== Equus caballus cardiomyopathy associated 5 (CMYA5) [ENSECAP00000008435] ==

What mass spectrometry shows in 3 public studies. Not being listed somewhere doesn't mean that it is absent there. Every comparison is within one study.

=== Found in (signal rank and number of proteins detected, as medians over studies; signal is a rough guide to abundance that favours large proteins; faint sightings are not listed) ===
- right ventricle — no. 370 of 4600 (1 study)
- right atrium — no. 930 of 3900 (2 studies, 320 to 1500)
- left ventricle — no. 1000 of 3600 (2 studies, 420 to 1700)
- left atrium — no. 1300 of 3100 (3 studies, 380 to 1600)